**Homo sapiens PSMB8 Proteasome subunit beta type-8 (entries 1 to 278 of 834)**

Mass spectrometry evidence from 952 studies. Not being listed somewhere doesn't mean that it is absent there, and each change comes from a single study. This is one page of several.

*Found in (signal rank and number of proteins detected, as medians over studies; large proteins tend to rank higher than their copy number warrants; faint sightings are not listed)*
CD8+ T cell clones  #200 of 2800 (1 study)
MUTZ-3 cells  #280 of 4200 (1 study)
pelvis bone marrow  #370 of 5500 (1 study)
memory T cells  #380 of 5500 (1 study)
naive T cells  #390 of 5400 (1 study)
rectal cancer  #340 of 4000 (1 study)
SK-HEP-1 cells  #370 of 3600 (1 study)
ALL-SIL cells  #350 of 3300 (1 study)
head and neck squamous cell carcinoma tumor  #610 of 9200 (1 study)
activated CD4+ T cells  #380 of 3400 (1 study)
CD4+ CAR-T cells  #470 of 5100 (1 study)
induced regulatory T cells  #390 of 3500 (1 study)
T cells  #410 of 3700 (7 studies, 220 to 830)
tumor interstitial fluid  #320 of 2200 (1 study)
mature monocyte-derived dendritic cells (Homo sapiens with human herpesvirus 2)  #420 of 3800 (1 study)
skull bone marrow  #450 of 4300 (1 study)
monocyte-derived mature dendritic cells (Homo sapiens with Human alphaherpesvirus 2)  #430 of 3900 (1 study)
pancreatic cancer cell lines  #420 of 3500 (1 study)
peripheral blood leukocytes  #460 of 4100 (1 study)
macrophages  #440 of 3600 (2 studies, 430 to 460)
Ramos cells  #500 of 4500 (5 studies, 200 to 790)
SW1463 cells  #690 of 8600 (1 study)
AML cells  #580 of 6000 (3 studies, 320 to 950)
pelvis  #550 of 5400 (1 study)
monocyte-derived mature dendritic cells  #470 of 3900 (1 study)
mobilized peripheral blood CD34+ cells  #690 of 8300 (1 study)
nasal epithelium ALI culture (Homo sapiens with Severe acute respiratory syndrome coronavirus 2)  #500 of 4300 (1 study)
mature monocyte-derived dendritic cells  #470 of 3800 (1 study)
CD34+ hematopoietic stem/progenitor cells  #640 of 7000 (1 study)
chronic lymphocytic leukemia cells  #480 of 3800 (3 studies, 410 to 660)
mature monocyte-derived dendritic cells (Homo sapiens with human herpesvirus 1)  #480 of 3800 (1 study)
upper respiratory tract swabs (Homo sapiens with Severe acute respiratory syndrome coronavirus 2)  #280 of 1200 (1 study)
THP-1 cells (Homo sapiens with Semliki Forest virus)  #570 of 4900 (1 study)
intermediate monocytes  #520 of 4100 (1 study)
oral squamous cell carcinoma  #560 of 4600 (1 study)
pancreatic tumor epithelium  #460 of 3200 (1 study)
nasal epithelium ALI culture  #540 of 4300 (1 study)
pancreatic cancer cells  #660 of 6300 (1 study)
umbilical cord blood  #400 of 2200 (1 study)
monocyte-derived mature dendritic cells (Homo sapiens with Human alphaherpesvirus 1)  #540 of 3900 (1 study)
tear fluid and conjunctival cells  #280 of 1100 (1 study)
jejunal mucosa  #690 of 6400 (1 study)
OE33 cells  #580 of 4600 (2 studies, 390 to 770)
LP-1 cells  #780 of 8100 (1 study)
HPB-ALL cells  #490 of 3200 (1 study)
spleen  #490 of 3200 (1 study)
meningioma  #400 of 2100 (1 study)
AML blasts  #660 of 5800 (2 studies, 630 to 690)
OCI-AML5 cells  #670 of 5900 (1 study)
KG-1 cells  #680 of 6000 (1 study)
leukemic stem/progenitor cells  #780 of 7800 (1 study)
peripheral blood mononuclear cells  #700 of 5900 (5 studies, 590 to 1100)
THP-1 cells  #610 of 4400 (18 studies, middle half 560 to 860)
MOLT-16 cells  #530 of 3400 (1 study)
tear fluid  #450 of 2400 (7 studies, 250 to 580)
P12-ICHIKAWA cells  #530 of 3300 (1 study)
KARPAS-45 cells  #530 of 3400 (1 study)
PL-21 cells  #720 of 5700 (1 study)
vertebra bone marrow  #700 of 5400 (1 study)
CD8+ CAR-T cells  #760 of 6400 (1 study)
stratum corneum  #570 of 3500 (1 study)
MM6 cells  #740 of 5900 (1 study)
thrombus  #460 of 2300 (1 study)
CD4+ T cells  #700 of 5200 (4 studies, 570 to 2000)
pericytes  #780 of 6500 (1 study)
bone marrow  #610 of 3800 (2 studies, 390 to 830)
LOUCY cells  #590 of 3600 (1 study)
limbal epithelial stem cells  #640 of 4100 (1 study)
metastatic pancreatic ductal adenocarcinoma tumor  #840 of 7000 (1 study)
neutrophils  #550 of 3100 (4 studies, 300 to 860)
OCI-AML2 cells  #780 of 6100 (1 study)
naive B cells  #580 of 3300 (2 studies, 530 to 630)
pancreatic tumor  #720 of 5100 (4 studies, 480 to 2600)
HEL cells  #750 of 5500 (1 study)
lung tumor  #700 of 4700 (5 studies, 580 to 900)
lymph node  #460 of 2000 (1 study)
Mono-Mac-6 cells  #790 of 6000 (1 study)
OCI-AML3 cells  #730 of 5100 (2 studies, 620 to 840)
U937 cells  #780 of 5800 (5 studies, 520 to 1900)
HSB-2 cells  #600 of 3300 (1 study)
SD-1 cells  #780 of 5700 (1 study)
thymus  #580 of 3100 (1 study)
blood neutrophils  #650 of 3800 (9 studies, middle half 390 to 860)
KG-1a cells  #810 of 6000 (1 study)
circulating osteoprogenitor cells  #560 of 2900 (1 study)
pancreatic ductal adenocarcinoma xenograft (Homo sapiens with Mus musculus)  #560 of 2800 (1 study)
U1 cells (Homo sapiens with Human immunodeficiency virus 1)  #850 of 6400 (1 study)
microglia  #920 of 7200 (1 study)
OPM-2 cells  #970 of 8100 (1 study)
colorectal tumor  #690 of 4000 (5 studies, 430 to 1300)
CD4+CCR6+ T cells  #770 of 5000 (1 study)
jejunal enterocytes  #850 of 6200 (1 study)
regulatory T cells  #610 of 3100 (1 study)
cytotrophoblast progenitor cells  #600 of 2900 (1 study)
low-density neutrophils  #630 of 3200 (1 study)
3D bone model  #640 of 3300 (1 study)
cultured breast cell line  #920 of 6900 (1 study)
conventional CD4+ T cells  #610 of 3000 (1 study)
EOL-1 cells  #860 of 5900 (1 study)
NCI-H292 cells  #500 of 2000 (1 study)
MEG-01 cells  #960 of 7300 (2 studies, 320 to 1600)
Burkitt lymphoma tumor  #780 of 4900 (1 study)
prostate cancer organoids  #950 of 7100 (1 study)
SeAx cells  #670 of 3500 (1 study)
SET-2 cells  #870 of 5900 (1 study)
ovarian tumor  #970 of 7300 (3 studies, 900 to 1000)
monocyte-derived macrophages  #740 of 4300 (9 studies, middle half 680 to 790)
skin-derived mast cells  #720 of 4100 (1 study)
QH cells  #680 of 3500 (1 study)
peripheral blood leukemia cells  #860 of 5600 (3 studies, 830 to 910)
HCC1937 cells  #740 of 4100 (1 study)
SW1990 cells  #970 of 7000 (1 study)
THP-1 macrophages  #660 of 3200 (11 studies, middle half 550 to 800)
PNT1A cells  #860 of 5300 (1 study)
colorectal cancer organoids  #800 of 4600 (4 studies, 450 to 3100)
MDA-MB-415 cells  #750 of 4000 (1 study)
CD8+ T cells  #610 of 2600 (3 studies, 450 to 670)
Jurkat cells  #840 of 5000 (18 studies, middle half 600 to 1100)
GAMG cells  #1000 of 7000 (2 studies, 920 to 1100)
CD3+ T cells  #680 of 3100 (1 study)
CaOV3 cells  #860 of 5000 (1 study)
colon  #720 of 3500 (10 studies, middle half 670 to 890)
SK-OV-3 cells  #810 of 4400 (4 studies, 740 to 1100)
OECM-1 cells  #1000 of 6700 (1 study)
PEER cells  #710 of 3400 (1 study)
MOLM-13 cells  #940 of 5800 (3 studies, 750 to 1500)
THP-1 cells (Homo sapiens with Mycobacterium marinum)  #680 of 3100 (1 study)
ME-1 cells  #930 of 5800 (1 study)
monocyte-derived dendritic cells  #570 of 2100 (1 study)
ileum  #740 of 3500 (1 study)
platelets  #710 of 3300 (6 studies, 240 to 830)
sputum  #630 of 2600 (1 study)
JeKo-1 cells  #920 of 5500 (1 study)
ocular surface  #500 of 1600 (1 study)
jejunal enteroids  #1000 of 6700 (1 study)
peripheral blood AML blasts  #930 of 5500 (1 study)
subcutaneous adipose tissue  #790 of 3900 (3 studies, 740 to 2200)
lymphoma cell lines  #1200 of 9100 (1 study)
gingival crevicular fluid (Homo sapiens with microbial community)  #630 of 2500 (1 study)
SIG-M5 cells  #980 of 5800 (1 study)
gastric tumor tissue immune cells  #520 of 1600 (1 study)
Panc 10.05 cells  #950 of 5500 (1 study)
lymphoblastoid cells  #770 of 3600 (2 studies, 480 to 1100)
IMR-90 cells  #1100 of 7500 (1 study)
MV4-11 cells  #1100 of 6700 (5 studies, 750 to 1700)
SU.86.86 cells  #1200 of 7900 (1 study)
OKF6/TERT1 cells  #840 of 4100 (1 study)
PSN1 cells  #1300 of 8900 (1 study)
SKM-1 cells  #1000 of 6000 (1 study)
melanoma  #1100 of 7300 (3 studies, 630 to 1400)
CCRF-CEM cells  #810 of 3600 (1 study)
KGN cells  #860 of 4100 (3 studies, 760 to 910)
tumor pericytes  #1000 of 5600 (1 study)
pericytes (Homo sapiens with Human immunodeficiency virus 1 with Severe acute respiratory syndrome coronavirus 2)  #1100 of 6500 (1 study)
vertebral bone marrow  #370 of 760 (1 study)
BT40 cells  #940 of 4600 (1 study)
HL-60 cells  #940 of 4600 (6 studies, 380 to 3700)
saliva  #400 of 820 (3 studies, 310 to 560)
melanoma tumor  #720 of 2700 (1 study)
B-ALL cells  #590 of 1800 (1 study)
NB4 cells  #980 of 4900 (2 studies, 290 to 1700)
olfactory mucosa  #810 of 3300 (1 study)
PLB-985 cells  #1100 of 5900 (1 study)
Merkel cell carcinoma xenograft tumor (Homo sapiens with Mus musculus)  #1500 of 11000 (1 study)
dermal interstitial fluid  #500 of 1300 (1 study)
sweat  #430 of 920 (2 studies, 320 to 540)
OSU-CLL cells  #410 of 840 (1 study)
SNU-387 cells  #1100 of 6300 (2 studies, 1000 to 1200)
liver  #980 of 4700 (21 studies, middle half 840 to 1200)
JHOC-5 cells  #1200 of 6900 (2 studies, 720 to 1700)
monocytes  #780 of 2900 (4 studies, 530 to 840)
lung microvascular endothelial cells  #980 of 4600 (1 study)
LS1034 cells  #1300 of 7900 (1 study)
CD34+ bone marrow cells  #940 of 4100 (1 study)
mature scar  #550 of 1400 (1 study)
HEL92.1.7 cells  #1100 of 5800 (1 study)
pancreatic tumor stroma  #640 of 1900 (1 study)
esophageal epithelium  #740 of 2500 (1 study)
SUM159PT cells  #1100 of 6000 (4 studies, 760 to 3200)
bone marrow leukemic blasts  #690 of 2200 (1 study)
pericytes (Homo sapiens with Severe acute respiratory syndrome coronavirus 2)  #1200 of 6500 (1 study)
liver metastasis  #1200 of 7000 (1 study)
colon mucosa  #910 of 3700 (4 studies, 780 to 1100)
KYSE-270 cells  #1400 of 8300 (1 study)
SaOS-2 cells  #1100 of 5400 (2 studies, 680 to 1500)
tonsil  #900 of 3600 (2 studies, 550 to 1200)
patient-derived tumoroids  #1200 of 6600 (1 study)
OCI cells  #800 of 2900 (1 study)
lung alveoli  #620 of 1700 (1 study)
colorectal adenoma  #1100 of 5200 (2 studies, 990 to 1200)
endothelial colony forming cells  #1400 of 8300 (1 study)
LS180 cells  #1600 of 11000 (1 study)
patient-derived glioblastoma cells  #980 of 4100 (1 study)
ABC-1 cells  #890 of 3300 (1 study)
bronchoalveolar lavage fluid  #680 of 1900 (4 studies, 500 to 2700)
MDA-MB-468 cells  #1100 of 5400 (4 studies, 1000 to 1500)
BT-20 cells  #1200 of 6000 (2 studies, 530 to 1900)
KBM-7 cells  #1400 of 7500 (1 study)
intestine  #730 of 2200 (1 study)
semen  #670 of 1800 (1 study)
LX-2 cells  #1400 of 7300 (2 studies, 1300 to 1400)
monocytes (Homo sapiens with Zika virus)  #850 of 2800 (1 study)
seminal plasma  #450 of 780 (1 study)
exocrine pancreas parenchyma  #800 of 2500 (1 study)
enteroids  #1300 of 6300 (1 study)
H4 cells  #1200 of 5100 (1 study)
dental pulp stem cells  #1100 of 4400 (1 study)
bone marrow plasma cells  #1100 of 4900 (2 studies, 610 to 1700)
nasal secretions  #610 of 1400 (1 study)
colon submucosa/wall  #900 of 3000 (1 study)
RPMI-8226 cells  #1300 of 6200 (2 studies, 440 to 2100)
endometrium  #1000 of 4000 (1 study)
uterine fluid  #820 of 2400 (1 study)
dermis  #840 of 2500 (2 studies, 770 to 900)
iPSC-derived microglia  #1200 of 4800 (4 studies, 1100 to 1400)
thoracic aorta  #1400 of 6800 (1 study)
ML-2 cells  #1300 of 5800 (1 study)
lung  #950 of 3200 (10 studies, middle half 780 to 1000)
cholangiocytes  #1500 of 7500 (1 study)
H226 cells  #940 of 3100 (1 study)
RS4;11 cells  #1300 of 5800 (1 study)
Ewing sarcoma cells  #1500 of 7300 (1 study)
organotypic epidermis  #1400 of 6700 (1 study)
blood platelets  #750 of 1900 (3 studies, 570 to 1800)
EGI-1 cells  #1300 of 5800 (1 study)
primary hepatocytes  #1200 of 4900 (3 studies, 780 to 1200)
ileal surface epithelium  #560 of 1100 (1 study)
RPTEC/TERT1 cells  #1000 of 3300 (2 studies, 710 to 1300)
trophectoderm stem cells  #950 of 3000 (1 study)
B cells  #930 of 2900 (3 studies, 700 to 1200)
BxPC-3 cells  #1000 of 3400 (2 studies)
hepatocytes  #1000 of 3500 (7 studies, 750 to 2200)
MFM223 and MDA-MB-231 cells  #1500 of 6900 (1 study)
pancreatic stellate cells  #1100 of 4200 (1 study)
DKFZ-BT66 cells  #1300 of 5700 (1 study)
drain fluid  #680 of 1500 (1 study)
HPAF-II cells  #920 of 2700 (3 studies, 280 to 1100)
LN-18 cells  #850 of 2300 (1 study)
intestinal organoid monolayers (Homo sapiens with microbial community)  #1400 of 6300 (1 study)
NCH82 cells  #920 of 2600 (1 study)
colon goblet cells  #1500 of 6800 (1 study)
Calu-3 cells  #1600 of 7400 (2 studies, 1000 to 2100)
astrocytes  #1100 of 4000 (3 studies, 1100 to 1400)
AMO-1 cells  #1100 of 3900 (2 studies, 770 to 1500)
epidermis  #900 of 2400 (2 studies, 740 to 1100)
tumor-associated macrophages  #1200 of 4700 (2 studies, 960 to 1500)
renal proximal tubular epithelial cells  #1600 of 7500 (1 study)
MOLT-4 cells  #1400 of 5600 (2 studies, 1000 to 1700)
renal proximal tubular epithelial cells (Homo sapiens with BK polyomavirus)  #1600 of 7500 (1 study)
vertebra  #1400 of 5700 (1 study)
HFF-1 cells (Homo sapiens with Human betaherpesvirus 5)  #1300 of 5100 (1 study)
ovarian carcinoma  #1200 of 4400 (1 study)
HMy2.C1R cells  #1600 of 7700 (1 study)
HPNE cells  #1300 of 4900 (1 study)
breast tumor  #1100 of 3200 (7 studies, 360 to 2100)
bronchoalveolar lavage fluid (Homo sapiens with Severe acute respiratory syndrome coronavirus 2)  #500 of 720 (1 study)
acute myeloid leukemia cells  #1200 of 4300 (1 study)
epidermis of skin equivalent  #1100 of 3700 (1 study)
surgical drain fluid  #770 of 1700 (1 study)
thyroid gland  #1200 of 4000 (3 studies, 510 to 1200)
prostate  #1300 of 4700 (2 studies, 870 to 1700)
CFPAC-1 cells  #880 of 2200 (2 studies, 860 to 890)
wound fluid  #520 of 750 (1 study)
cancer-associated fibroblasts  #1500 of 6700 (2 studies, 660 to 2400)
HK-2 cells (Homo sapiens with Severe acute respiratory syndrome coronavirus 2)  #1200 of 4300 (1 study)
synovial membrane  #1600 of 7000 (1 study)
gastric tumor tissue  #740 of 1500 (1 study)
bile  #860 of 2000 (2 studies, 740 to 990)
duodenum  #740 of 1500 (1 study)
skin  #1100 of 3000 (11 studies, middle half 940 to 1400)
glomeruli  #1200 of 3800 (2 studies, 1000 to 1400)
SK-MEL-28 cells  #2000 of 11000 (1 study)
liver spheroids  #1500 of 5900 (1 study)
leukocytes  #580 of 880 (1 study)
alveolar type 2 epithelial cells  #1000 of 2600 (1 study)
liver endothelial cells  #1800 of 8400 (1 study)
A431 cells  #1300 of 4400 (3 studies, 1200 to 1700)
SNU-423 cells  #1600 of 6600 (1 study)